Title: Homo sapiens NEU2 – Sialidase-2 [Q9Y3R4]

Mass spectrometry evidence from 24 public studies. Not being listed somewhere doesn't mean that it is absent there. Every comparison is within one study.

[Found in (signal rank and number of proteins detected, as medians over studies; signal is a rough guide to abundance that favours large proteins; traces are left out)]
• stratum corneum	rank 190 of 1800 (2 studies, 80 to 310)
• hair shaft	rank 94 of 440 (2 studies, 94 to 95)
• sweat	rank 140 of 920 (2 studies, 140 to 150)
• skin epidermis	rank 98 of 240 (1 study)
• endometrial organoids	rank 410 of 1100 (1 study)
• pancreatic duct-like organoids	rank 890 of 4200 (1 study)
• arterial media	rank 460 of 670 (1 study)
• alveoli	rank 720 of 1400 (1 study)
• epithelium overlying fibroblastic foci	rank 1000 of 2500 (1 study)
• skin	rank 870 of 1700 (5 studies, 74 to 3700)
• gastric tumor stroma	rank 840 of 1500 (1 study)
• small airway	rank 1100 of 2600 (1 study)
• colon goblet cells	rank 2900 of 6800 (1 study)
• honeycomb cyst airway	rank 2200 of 3500 (1 study)
• transplanted colon organoids	rank 2800 of 4700 (1 study)
• colon organoids	rank 4000 of 7500 (1 study)
• iPSC-derived endothelial cells	rank 3900 of 6700 (1 study)
• organotypic epidermis	rank 4500 of 6700 (1 study)
• induced pluripotent stem cells	rank 4900 of 7300 (1 study)

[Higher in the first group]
• skin tape strips from adults with moderate-to-severe atopic dermatitis, abrocitinib arm; abrocitinib 4 weeks vs before treatment, lesional skin: 2.6-fold (n=11)

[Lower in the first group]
• human induced pluripotent stem cells 201B7 vs human dermal fibroblasts HDF1388 in culture; iPSC 201B7 vs parental dermal fibroblasts: quantified only in Fibroblasts (n=3)

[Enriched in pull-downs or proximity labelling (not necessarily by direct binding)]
• anti-FLAG pull-downs from human HEK293T cells co-expressing FICD and PLD3; FICD-FLAG pull-down vs untagged FICD control: 2.5-fold (n=3)

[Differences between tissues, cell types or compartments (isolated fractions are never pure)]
• Homo sapiens A549 cells; late vs early endosomes, infected without amphotericin B: 1.9-fold higher (n=3)
• laser-capture microdissected formalin-fixed lung tissue from humans; fibroblastic foci vs IPF alveoli: 5.1-fold lower (n=12)

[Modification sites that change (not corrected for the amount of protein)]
• Y179 phosphotyrosine (Q9Y3R4): orthotopic xenograft tumours of human HPAF-II pancreatic cancer cells in NSG mice; ETC-159 (56 h) vs vehicle: 1.8-fold higher (n=5)